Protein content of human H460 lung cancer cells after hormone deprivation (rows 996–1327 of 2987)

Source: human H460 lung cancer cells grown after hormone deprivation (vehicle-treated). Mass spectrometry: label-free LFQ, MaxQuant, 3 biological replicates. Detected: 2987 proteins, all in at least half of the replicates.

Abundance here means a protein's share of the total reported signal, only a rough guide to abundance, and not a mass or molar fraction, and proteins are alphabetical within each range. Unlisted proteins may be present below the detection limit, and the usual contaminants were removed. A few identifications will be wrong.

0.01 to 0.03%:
gene,protein id,name
AATF,Q9NY61,Protein AATF
ABCB6,Q9NP58,ATP-binding cassette sub-family B member 6
ABCE1,P61221,ATP-binding cassette sub-family E member 1
ACOT13,Q9NPJ3,Acyl-coenzyme A thioesterase 13
ACP1,P24666,Low molecular weight phosphotyrosine protein phosphatase
ACTR2,P61160,Actin-related protein 2
ADGRE5,P48960,Adhesion G protein-coupled receptor E5
AFG3L2,Q9Y4W6,Mitochondrial inner membrane m-AAA protease component AFG3L2
AGK,Q53H12,"Acylglycerol kinase, mitochondrial"
AHCTF1,Q8WYP5,Protein ELYS
AKAP1,Q92667,"A-kinase anchor protein 1, mitochondrial"
AKR1B1,P15121,Aldo-keto reductase family 1 member B1
ALDH3A2,P51648,Aldehyde dehydrogenase family 3 member A2
ALDH9A1,P49189,4-trimethylaminobutyraldehyde dehydrogenase
ALDOC,P09972,Fructose-bisphosphate aldolase C
ANXA11,P50995,Annexin A11
AP1M1,Q9BXS5,AP-1 complex subunit mu-1
AP2M1,Q96CW1,AP-2 complex subunit mu
ARF4,P18085,ADP-ribosylation factor 4
ARL6IP5,O75915,PRA1 family protein 3
ARL8B,Q9NVJ2,ADP-ribosylation factor-like protein 8B
ARPC5,O15511,Actin-related protein 2/3 complex subunit 5
ARPC5L,Q9BPX5,Actin-related protein 2/3 complex subunit 5-like protein
ASAH1,Q13510,Acid ceramidase
ATAD1,Q8NBU5,Outer mitochondrial transmembrane helix translocase
ATAD3A,Q9NVI7,ATPase family AAA domain-containing protein 3A
ATP1B1,P05026,Sodium/potassium-transporting ATPase subunit beta-1
ATXN2L,Q8WWM7,Ataxin-2-like protein
BAZ1B,Q9UIG0,Tyrosine-protein kinase BAZ1B
BCAS2,O75934,Pre-mRNA-splicing factor SPF27
BTF3L4,Q96K17,Transcription factor BTF3 homolog 4
BZW1,Q7L1Q6,eIF5-mimic protein 2
BZW2,Q9Y6E2,eIF5-mimic protein 1
C9orf78,Q9NZ63,Splicing factor C9orf78
CAP1,Q01518,Adenylyl cyclase-associated protein 1
CCAR2,Q8N163,Cell cycle and apoptosis regulator protein 2
CCDC12,Q8WUD4,Coiled-coil domain-containing protein 12
CCDC47,Q96A33,PAT complex subunit CCDC47
CCDC86,Q9H6F5,Coiled-coil domain-containing protein 86
CCNK,O75909,Cyclin-K
CD59,P13987,CD59 glycoprotein
CD9,P21926,CD9 antigen
CDC5L,Q99459,Cell division cycle 5-like protein
CEBPB,P17676,CCAAT/enhancer-binding protein beta
CEBPZ,Q03701,CCAAT/enhancer-binding protein zeta
CHMP4B,Q9H444,Charged multivesicular body protein 4b
CIRBP,Q14011,Cold-inducible RNA-binding protein
CNN2,Q99439,Calponin-2
COPG1,Q9Y678,Coatomer subunit gamma-1
COQ9,O75208,"Ubiquinone biosynthesis protein COQ9, mitochondrial"
CSDE1,O75534,Cold shock domain-containing protein E1
CSTB,P04080,Cystatin-B
CTBP1,Q13363,C-terminal-binding protein 1
CTBP2,P56545,C-terminal-binding protein 2
CTNNB1,P35222,Catenin beta-1
CTNND1,O60716,Catenin delta-1
CTPS1,P17812,CTP synthase 1
CTR9,Q6PD62,RNA polymerase-associated protein CTR9 homolog
CTSB,P07858,Cathepsin B
CWC15,Q9P013,Spliceosome-associated protein CWC15 homolog
CYB5R3,P00387,NADH-cytochrome b5 reductase 3
DAP3,P51398,Small ribosomal subunit protein mS29
DCTPP1,Q9H773,dCTP pyrophosphatase 1
DDB1,Q16531,DNA damage-binding protein 1
DDX23,Q9BUQ8,Probable ATP-dependent RNA helicase DDX23
DDX24,Q9GZR7,ATP-dependent RNA helicase DDX24
DDX27,Q96GQ7,Probable ATP-dependent RNA helicase DDX27
DDX42,Q86XP3,ATP-dependent RNA helicase DDX42
DDX47,Q9H0S4,Probable ATP-dependent RNA helicase DDX47
DDX56,Q9NY93,Probable ATP-dependent RNA helicase DDX56
DHRS7,Q9Y394,Dehydrogenase/reductase SDR family member 7
DIABLO,Q9NR28,Diablo IAP-binding mitochondrial protein
DIDO1,Q9BTC0,Death-inducer obliterator 1
DNAJA1,P31689,DnaJ homolog subfamily A member 1
DNAJA3,Q96EY1,"DnaJ homolog subfamily A member 3, mitochondrial"
DNAJC7,Q99615,DnaJ homolog subfamily C member 7
DNAJC9,Q8WXX5,DnaJ homolog subfamily C member 9
DNM1L,O00429,Dynamin-1-like protein
DNMT1,P26358,DNA (cytosine-5)-methyltransferase 1
DNTTIP2,Q5QJE6,Deoxynucleotidyltransferase terminal-interacting protein 2
DTYMK,P23919,Thymidylate kinase
DYNC1I2,Q13409,Cytoplasmic dynein 1 intermediate chain 2
DYNLL2,Q96FJ2,"Dynein light chain 2, cytoplasmic"
ECH1,Q13011,"Delta(3,5)-Delta(2,4)-dienoyl-CoA isomerase, mitochondrial"
EDC4,Q6P2E9,Enhancer of mRNA-decapping protein 4
EEF1E1,O43324,Eukaryotic translation elongation factor 1 epsilon-1
EIF3D,O15371,Eukaryotic translation initiation factor 3 subunit D
EIF3E,P60228,Eukaryotic translation initiation factor 3 subunit E
EIF3F,O00303,Eukaryotic translation initiation factor 3 subunit F
ELAC2,Q9BQ52,Zinc phosphodiesterase ELAC protein 2
ELOC,Q15369,Elongin-C
ERLIN1,O75477,Erlin-1
ERLIN2,O94905,Erlin-2
ESYT1,Q9BSJ8,Extended synaptotagmin-1
ETF1,P62495,Eukaryotic peptide chain release factor subunit 1
EXOSC10,Q01780,Exosome complex component 10
FAF2,Q96CS3,FAS-associated factor 2
FAM120A,Q9NZB2,Constitutive coactivator of PPAR-gamma-like protein 1
FAM3C,Q92520,Protein FAM3C
FASTKD5,Q7L8L6,"FAST kinase domain-containing protein 5, mitochondrial"
FDXR,P22570,"NADPH:adrenodoxin oxidoreductase, mitochondrial"
FIS1,Q9Y3D6,Mitochondrial fission 1 protein
FKBP2,P26885,Peptidyl-prolyl cis-trans isomerase FKBP2
FSCN1,Q16658,Fascin
FXR1,P51114,RNA-binding protein FXR1
GALC,P54803,Galactocerebrosidase
GART,P22102,Trifunctional purine biosynthetic protein adenosine-3
GATAD2B,Q8WXI9,Transcriptional repressor p66-beta
GATD3,P0DPI2,"Glutamine amidotransferase-like class 1 domain-containing protein 3, mitochondrial"
GCLM,P48507,Glutamate--cysteine ligase regulatory subunit
GFPT1,Q06210,Glutamine--fructose-6-phosphate aminotransferase [isomerizing] 1
GGH,Q92820,Gamma-glutamyl hydrolase
GLRX5,Q86SX6,"Glutaredoxin-related protein 5, mitochondrial"
GNL2,Q13823,Nucleolar GTP-binding protein 2
GOLGA2,Q08379,Golgin subfamily A member 2
GOLGA3,Q08378,Golgin subfamily A member 3
GON7,Q9BXV9,EKC/KEOPS complex subunit GON7
GRHPR,Q9UBQ7,Glyoxylate reductase/hydroxypyruvate reductase
GSPT1,P15170,Eukaryotic peptide chain release factor GTP-binding subunit ERF3A
GSTK1,Q9Y2Q3,Glutathione S-transferase kappa 1
GTF2F2,P13984,General transcription factor IIF subunit 2
H3-3A,P84243,Histone H3.3
HACD3,Q9P035,Very-long-chain (3R)-3-hydroxyacyl-CoA dehydratase 3
HARS1,P12081,"Histidine--tRNA ligase, cytoplasmic"
HAT1,O14929,Histone acetyltransferase type B catalytic subunit
HDGFL2,Q7Z4V5,Hepatoma-derived growth factor-related protein 2
HDHD5,Q9BXW7,Haloacid dehalogenase-like hydrolase domain-containing 5
HEATR1,Q9H583,HEAT repeat-containing protein 1
HEXB,P07686,Beta-hexosaminidase subunit beta
HGS,O14964,Hepatocyte growth factor-regulated tyrosine kinase substrate
HIBADH,P31937,"3-hydroxyisobutyrate dehydrogenase, mitochondrial"
HMOX2,P30519,Heme oxygenase 2
HNRNPUL1,Q9BUJ2,Heterogeneous nuclear ribonucleoprotein U-like protein 1
HTATIP2,Q9BUP3,Protein HTATIP2
HVCN1,Q96D96,Voltage-gated hydrogen channel 1
IDH3G,P51553,"Isocitrate dehydrogenase [NAD] subunit gamma, mitochondrial"
IK,Q13123,Protein Red
IKBIP,Q70UQ0,Inhibitor of nuclear factor kappa-B kinase-interacting protein
IPO5,O00410,Importin-5
IPO7,O95373,Importin-7
ITGA6,P23229,Integrin alpha-6
KPNA2,P52292,Importin subunit alpha-1
LAMP1,P11279,Lysosome-associated membrane glycoprotein 1
LARP4,Q71RC2,La-related protein 4
LARS1,Q9P2J5,"Leucine--tRNA ligase, cytoplasmic"
LRWD1,Q9UFC0,Leucine-rich repeat and WD repeat-containing protein 1
LSM2,Q9Y333,U6 snRNA-associated Sm-like protein LSm2
LSM3,P62310,U6 snRNA-associated Sm-like protein LSm3
LYRM7,Q5U5X0,Complex III assembly factor LYRM7
M6PR,P20645,Cation-dependent mannose-6-phosphate receptor
MAP7,Q14244,Ensconsin
MDH1,P40925,"Malate dehydrogenase, cytoplasmic"
MESD,Q14696,LRP chaperone MESD
MFAP1,P55081,Microfibrillar-associated protein 1
MIA2,Q96PC5,Melanoma inhibitory activity protein 2
MOGS,Q13724,Mannosyl-oligosaccharide glucosidase
MPDU1,O75352,Mannose-P-dolichol utilization defect 1 protein
MPZL1,O95297,Myelin protein zero-like protein 1
MRPL23,Q16540,Large ribosomal subunit protein uL23m
MRPL39,Q9NYK5,Large ribosomal subunit protein mL39
MRPL45,Q9BRJ2,Large ribosomal subunit protein mL45
MRPL49,Q13405,Large ribosomal subunit protein mL49
MRPS23,Q9Y3D9,Small ribosomal subunit protein mS23
MRPS31,Q92665,Small ribosomal subunit protein mS31
MRPS35,P82673,Small ribosomal subunit protein mS35
MRRF,Q96E11,"Ribosome-recycling factor, mitochondrial"
MRTO4,Q9UKD2,mRNA turnover protein 4 homolog
MTAP,Q13126,S-methyl-5'-thioadenosine phosphorylase
MTCH2,Q9Y6C9,Mitochondrial carrier homolog 2
MTPN,P58546,Myotrophin
MTX2,O75431,Metaxin-2
MYO1C,O00159,Unconventional myosin-Ic
NAXE,Q8NCW5,NAD(P)H-hydrate epimerase
NCSTN,Q92542,Nicastrin
NDUFA5,Q16718,NADH dehydrogenase [ubiquinone] 1 alpha subcomplex subunit 5
NDUFAF2,Q8N183,NADH dehydrogenase [ubiquinone] 1 alpha subcomplex assembly factor 2
NDUFS2,O75306,"NADH dehydrogenase [ubiquinone] iron-sulfur protein 2, mitochondrial"
NDUFS4,O43181,"NADH dehydrogenase [ubiquinone] iron-sulfur protein 4, mitochondrial"
NFU1,Q9UMS0,"NFU1 iron-sulfur cluster scaffold homolog, mitochondrial"
NHERF1,O14745,Na(+)/H(+) exchange regulatory cofactor NHE-RF1
NIFK,Q9BYG3,MKI67 FHA domain-interacting nucleolar phosphoprotein
NIPSNAP1,Q9BPW8,Protein NipSnap homolog 1
NOC4L,Q9BVI4,Nucleolar complex protein 4 homolog
NOL3,O60936,Nucleolar protein 3
NOMO2/NOMO3,Q5JPE7,BOS complex subunit NOMO2
NOP10,Q9NPE3,H/ACA ribonucleoprotein complex subunit 3
NOP53,Q9NZM5,Ribosome biogenesis protein NOP53
NPEPPS,P55786,Puromycin-sensitive aminopeptidase
NRCAM,Q92823,Neuronal cell adhesion molecule
NUFIP2,Q7Z417,FMR1-interacting protein NUFIP2
NUP153,P49790,Nuclear pore complex protein Nup153
NUP155,O75694,Nuclear pore complex protein Nup155
OAT,P04181,"Ornithine aminotransferase, mitochondrial"
OGDH,Q02218,2-oxoglutarate dehydrogenase complex component E1
OLA1,Q9NTK5,Obg-like ATPase 1
OTUB1,Q96FW1,Ubiquitin thioesterase OTUB1
P4HA1,P13674,Prolyl 4-hydroxylase subunit alpha-1
PALLD,Q8WX93,Palladin
PAM16,Q9Y3D7,Mitochondrial import inner membrane translocase subunit TIM16
PCBD1,P61457,Pterin-4-alpha-carbinolamine dehydratase
PCYOX1,Q9UHG3,Prenylcysteine oxidase 1
PDHA1,P08559,"Pyruvate dehydrogenase E1 component subunit alpha, somatic form, mitochondrial"
PDLIM1,O00151,PDZ and LIM domain protein 1
PELP1,Q8IZL8,"Proline-, glutamic acid- and leucine-rich protein 1"
PFDN5,Q99471,Prefoldin subunit 5
PFDN6,O15212,Prefoldin subunit 6
PFKP,Q01813,"ATP-dependent 6-phosphofructokinase, platelet type"
PGM2,Q96G03,Phosphopentomutase
PINX1,Q96BK5,PIN2/TERF1-interacting telomerase inhibitor 1
PMPCB,O75439,Mitochondrial-processing peptidase subunit beta
PNP,P00491,Purine nucleoside phosphorylase
PNPT1,Q8TCS8,"Polyribonucleotide nucleotidyltransferase 1, mitochondrial"
POLE3,Q9NRF9,DNA polymerase epsilon subunit 3
POLR1C,O15160,DNA-directed RNA polymerases I and III subunit RPAC1
POLR1G,O15446,DNA-directed RNA polymerase I subunit RPA34
PPIL1,Q9Y3C6,Peptidyl-prolyl cis-trans isomerase-like 1
PPP1CB,P62140,Serine/threonine-protein phosphatase PP1-beta catalytic subunit
PPP1R12A,O14974,Protein phosphatase 1 regulatory subunit 12A
PPP2CB/PPP2CA,P62714,Serine/threonine-protein phosphatase 2A catalytic subunit beta isoform
PPP4R2,Q9NY27,Serine/threonine-protein phosphatase 4 regulatory subunit 2
PPT1,P50897,Palmitoyl-protein thioesterase 1
PRPF4,O43172,U4/U6 small nuclear ribonucleoprotein Prp4
PRPF6,O94906,Pre-mRNA-processing factor 6
PRPS2,P11908,Ribose-phosphate pyrophosphokinase 2
PRRC2A,P48634,Protein PRRC2A
PSMD14,O00487,26S proteasome non-ATPase regulatory subunit 14
PSMD3,O43242,26S proteasome non-ATPase regulatory subunit 3
PSME2,Q9UL46,Proteasome activator complex subunit 2
PSPC1,Q8WXF1,Paraspeckle component 1
PUM3,Q15397,Pumilio homolog 3
PUS1,Q9Y606,Pseudouridylate synthase 1 homolog
PVR,P15151,Poliovirus receptor
PYM1,Q9BRP8,Partner of Y14 and mago
QKI,Q96PU8,KH domain-containing RNA-binding protein QKI
RAB1A,P62820,Ras-related protein Rab-1A
RAB2A,P61019,Ras-related protein Rab-2A
RAB3B,P20337,Ras-related protein Rab-3B
RAE1,P78406,mRNA export factor RAE1
RBM10,P98175,RNA-binding protein 10
RBM26,Q5T8P6,RNA-binding protein 26
RBM27,Q9P2N5,RNA-binding protein 27
RBM28,Q9NW13,RNA-binding protein 28
RBM4,Q9BWF3,RNA-binding protein 4
RBM42,Q9BTD8,RNA-binding protein 42
RDX,P35241,Radixin
RNH1,P13489,Ribonuclease inhibitor
RPA1,P27694,Replication protein A 70 kDa DNA-binding subunit
RPRD1B,Q9NQG5,Regulation of nuclear pre-mRNA domain-containing protein 1B
RRP1,P56182,Ribosomal RNA processing protein 1 homolog A
RRP12,Q5JTH9,RRP12-like protein
RRP15,Q9Y3B9,RRP15-like protein
RRP9,O43818,U3 small nucleolar RNA-interacting protein 2
RTRAF,Q9Y224,"RNA transcription, translation and transport factor protein"
SAE1,Q9UBE0,SUMO-activating enzyme subunit 1
SAP18,O00422,Histone deacetylase complex subunit SAP18
SAR1A,Q9NR31,Small COPII coat GTPase SAR1A
SART1,O43290,U4/U6.U5 tri-snRNP-associated protein 1
SDHB,P21912,"Succinate dehydrogenase [ubiquinone] iron-sulfur subunit, mitochondrial"
SEC61A1,P61619,Protein transport protein Sec61 subunit alpha isoform 1
SEPTIN11,Q9NVA2,Septin-11
SEPTIN7,Q16181,Septin-7
SERPINB5,P36952,Serpin B5
SF3B4,Q15427,Splicing factor 3B subunit 4
SF3B6,Q9Y3B4,Splicing factor 3B subunit 6
SGTA,O43765,Small glutamine-rich tetratricopeptide repeat-containing protein alpha
SH3KBP1,Q96B97,SH3 domain-containing kinase-binding protein 1
SLC16A1,P53985,Monocarboxylate transporter 1
SLC2A3,P11169,"Solute carrier family 2, facilitated glucose transporter member 3"
SLC44A1,Q8WWI5,Choline transporter-like protein 1
SMC1A,Q14683,Structural maintenance of chromosomes protein 1A
SMCHD1,A6NHR9,Structural maintenance of chromosomes flexible hinge domain-containing protein 1
SMU1,Q2TAY7,WD40 repeat-containing protein SMU1
SNRNP40,Q96DI7,U5 small nuclear ribonucleoprotein 40 kDa protein
SNRPB/SNRPN,P14678,Small nuclear ribonucleoprotein-associated proteins B and B'
SP100,P23497,Nuclear autoantigen Sp-100
SRC,P12931,Proto-oncogene tyrosine-protein kinase Src
SRP54,P61011,Signal recognition particle subunit SRP54
SRP72,O76094,Signal recognition particle subunit SRP72
SRRM1,Q8IYB3,Serine/arginine repetitive matrix protein 1
STAM,Q92783,Signal transducing adapter molecule 1
STMN1,P16949,Stathmin
SUCLA2,Q9P2R7,"Succinate--CoA ligase [ADP-forming] subunit beta, mitochondrial"
SUPV3L1,Q8IYB8,"ATP-dependent RNA helicase SUPV3L1, mitochondrial"
SURF4,O15260,Surfeit locus protein 4
TACO1,Q9BSH4,Translational activator of cytochrome c oxidase 1
TARS1,P26639,"Threonine--tRNA ligase 1, cytoplasmic"
TBL2,Q9Y4P3,Transducin beta-like protein 2
TBRG4,Q969Z0,FAST kinase domain-containing protein 4
TECR,Q9NZ01,Very-long-chain enoyl-CoA reductase
TGOLN2,O43493,Trans-Golgi network integral membrane protein 2
THOC7,Q6I9Y2,THO complex subunit 7
TIMM50,Q3ZCQ8,Mitochondrial import inner membrane translocase subunit TIM50
TLN1,Q9Y490,Talin-1
TM9SF3,Q9HD45,Transmembrane 9 superfamily member 3
TM9SF4,Q92544,Transmembrane 9 superfamily member 4
TMED2,Q15363,Transmembrane emp24 domain-containing protein 2
TMED4,Q7Z7H5,Transmembrane emp24 domain-containing protein 4
TP53BP1,Q12888,TP53-binding protein 1
TRMT10C,Q7L0Y3,tRNA methyltransferase 10 homolog C
TRMT6,Q9UJA5,tRNA (adenine(58)-N(1))-methyltransferase non-catalytic subunit TRM6
TSFM,P43897,"Elongation factor Ts, mitochondrial"
TSN,Q15631,Translin
TTN,Q8WZ42,Titin
TUBA1C,Q9BQE3,Tubulin alpha-1C chain
TUBB2B,Q9BVA1,Tubulin beta-2B chain
TXNL1,O43396,Thioredoxin-like protein 1
UBA2,Q9UBT2,SUMO-activating enzyme subunit 2
UBE2D3,P61077,Ubiquitin-conjugating enzyme E2 D3
UBE2G2,P60604,Ubiquitin-conjugating enzyme E2 G2
UBE2S,Q16763,Ubiquitin-conjugating enzyme E2 S
UBE2V2,Q15819,Ubiquitin-conjugating enzyme E2 variant 2
UBL4A,P11441,Ubiquitin-like protein 4A
UBQLN2,Q9UHD9,Ubiquilin-2
UBQLN4,Q9NRR5,Ubiquilin-4
UBR7,Q8N806,Putative E3 ubiquitin-protein ligase UBR7
UCHL5,Q9Y5K5,Ubiquitin carboxyl-terminal hydrolase isozyme L5
UCK2,Q9BZX2,Uridine-cytidine kinase 2
UQCR10,Q9UDW1,Cytochrome b-c1 complex subunit 9
USP7,Q93009,Ubiquitin carboxyl-terminal hydrolase 7
UTP14A,Q9BVJ6,U3 small nucleolar RNA-associated protein 14 homolog A
VAMP3,Q15836,Vesicle-associated membrane protein 3
VBP1,P61758,Prefoldin subunit 3
WDR1,O75083,WD repeat-containing protein 1
WDR12,Q9GZL7,Ribosome biogenesis protein WDR12
WDR18,Q9BV38,WD repeat-containing protein 18
XRN2,Q9H0D6,5'-3' exoribonuclease 2
YTHDF2,Q9Y5A9,YTH domain-containing family protein 2
ZC3H4,Q9UPT8,Zinc finger CCCH domain-containing protein 4
ZC3HAV1,Q7Z2W4,Zinc finger CCCH-type antiviral protein 1
ZNF638,Q14966,Zinc finger protein 638
ZRANB2,O95218,Zinc finger Ran-binding domain-containing protein 2
ZYX,Q15942,Zyxin